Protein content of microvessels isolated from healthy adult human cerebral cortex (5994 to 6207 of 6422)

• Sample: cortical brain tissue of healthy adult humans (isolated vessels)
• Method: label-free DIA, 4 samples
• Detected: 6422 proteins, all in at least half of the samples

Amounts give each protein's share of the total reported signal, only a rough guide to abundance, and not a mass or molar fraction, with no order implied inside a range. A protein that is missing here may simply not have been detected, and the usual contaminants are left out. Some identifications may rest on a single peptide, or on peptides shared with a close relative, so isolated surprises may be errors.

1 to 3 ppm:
• ABCF2
• ACHE
• ACTL6B
• AFF4
• AGFG2
• AK5
• AKAP8L
• ALKBH5
• ANGEL2
• APOBEC3F
• ARAP3
• ARHGAP44
• ARL6
• ASCC3
• ASPHD1
• ATOX1
• ATP5MJ
• ATP8A2
• B4GALNT1
• BPGM
• BRAT1
• BTNL9
• C1GALT1C1
• C2CD4C
• C8A
• CABLES1
• CACNA1C
• CBX8
• CCDC136
• CCDC9B
• CDA
• CDKL5
• CDKN1B
• CDR2L
• CELF4
• CHAD
• CHMP1A
• CLGN
• CMIP
• CNIH4
• COPS7B
• COX7A1
• CRLF3
• CROT
• CSPG5
• CWC22
• CWF19L1
• CX3CL1
• CYTH2
• DCAF6
• DENND3
• DMBT1
• DMWD
• DNAJC25
• DNASE2
• DNTTIP2
• DOLPP1
• DPEP2
• DYRK1A
• EHMT1
• ENGASE
• ENPP1
• EPB41L5
• EPHB2
• ERMAP
• ETFRF1
• FAM89B
• FAM91A1
• FBXO38
• FCHSD2
• FCN3
• FLYWCH2
• FSTL1
• FUCA2
• GALE
• GDPD3
• GNL3
• GPX7
• GTF2E1
• HCFC2
• HLA-DQB1
• HMGN5
• IDI1
• IGF2BP2
• IGHV3-49
• ILDR2
• ITPA
• KCNMA1
• KIAA1217
• KIFAP3
• LAIR1
• LDLRAP1
• LIMS3/LIMS4
• LIPT2
• LOXL3
• LRCH3
• LYSMD2
• LZTR1
• MAN1A1
• MAPK14
• MDK
• MEGF9
• MGST1
• MIDEAS
• MPPE1
• MRPL55
• NACC1
• NDUFAB1
• NDUFAF5
• NDUFB1
• NELFE
• NLGN3
• NMI
• NPR1
• NRSN2
• NSMCE2
• NTHL1
• ORC2
• OSBPL11
• OSCP1
• OVCA2
• PALS1
• PARD3
• PCBP4
• PCDH7
• PDLIM3
• PIGB
• PIP5K1A
• PISD
• PLA2G15
• PLAUR
• PLCXD3
• PLEKHA1
• PLEKHA6
• PMM2
• PNISR
• POP4
• PPIP5K1
• PPP1R10
• PRKAB1
• PRKAG2
• PRPF39
• PSPH
• PUSL1
• Q6ZSR9 Uncharacterized protein FLJ45252
• RABAC1
• RBBP9
• RBSN
• REFSEQ:XP_001252647
• RTKN
• SCG2
• SCIN
• SDAD1
• SEMG1
• SERPINA6
• SERPINB13
• SETDB2
• SIGLEC1
• SLC18B1
• SLC25A18
• SLC35E1
• SLC35F1
• SLC38A10
• SLC43A2
• SLC4A1AP
• SLC9A7
• SNX30
• SPAG1
• SULT4A1
• SVOP
• SYDE1
• TADA3
• TAX1BP1
• TBC1D23
• TBCEL
• TCAF1
• TCF25
• TENM4
• TM2D3
• TMA16
• TMEM161B
• TMEM45B
• TMEM47
• TMEM70
• TOR3A
• TOX4
• TP53RK
• TRAM2
• TRAPPC2L
• TRHDE
• TRIP6
• TRMT1L
• TSPYL5
• TXNIP
• USF2
• USHBP1
• USP11
• USP19
• USP48
• USP6NL
• VCPIP1
• VMA22
• WDR45
• WDR46
• WDR54
• WNK2
• WRNIP1
• WTIP
• XRCC4
• ZCCHC24
• ZMIZ2
• ZMYND11
• ZNF483
• ZNRD2